**Sus scrofa METAP2 (Methionine aminopeptidase 2) [A0A287AD42]**

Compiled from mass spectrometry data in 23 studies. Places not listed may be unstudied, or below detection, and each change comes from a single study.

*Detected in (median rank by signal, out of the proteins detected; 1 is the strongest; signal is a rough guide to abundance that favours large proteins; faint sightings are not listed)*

- fermented sausage (Sus scrofa with Lactococcus lactis)  #670 of 1900 (1 study)
- skeletal muscle  #470 of 780 (1 study)
- artery  #850 of 2100 (1 study)
- oocytes  #780 of 1700 (1 study)
- airway leukocytes  #980 of 2400 (1 study)
- peripheral blood mononuclear cells  #1100 of 2800 (1 study)
- pancreas  #1700 of 6500 (2 studies, 1400 to 2000)
- liver  #1600 of 5600 (1 study)
- pancreatic ductal organoids  #2000 of 8300 (1 study)
- endometrium  #1600 of 5100 (1 study)
- right ventricle  #1600 of 5000 (1 study)
- left ventricle  #1700 of 5000 (1 study)
- left atrium  #1800 of 5200 (1 study)
- jejunum (Sus scrofa domesticus with Porcine epidemic diarrhea virus)  #870 of 1300 (1 study)
- right atrium  #1800 of 5200 (1 study)
- granulosa cells  #1700 of 4300 (1 study)
- lung lower lobe  #1700 of 3200 (1 study)
- longissimus dorsi muscle  #2100 of 5100 (1 study)
- stomach pylorus  #1700 of 3000 (1 study)
- lung upper lobe  #1700 of 2900 (1 study)
- ileum  #1800 of 3300 (1 study)
- breast  #1500 of 2200 (1 study)
- cecum  #2000 of 3500 (1 study)
- skeletal muscle  #1900 of 3000 (1 study)
- lung  #2300 of 4200 (2 studies, 1400 to 3100)
- jejunum  #2100 of 3500 (1 study)
- anterior pituitary cells  #2800 of 6400 (1 study)
- duodenum  #2100 of 3500 (1 study)
- pituitary gland  #2900 of 6400 (1 study)
- kidney  #2100 of 3300 (1 study)
- proximal colon  #2200 of 3500 (1 study)
- lung  #3200 of 4600 (1 study)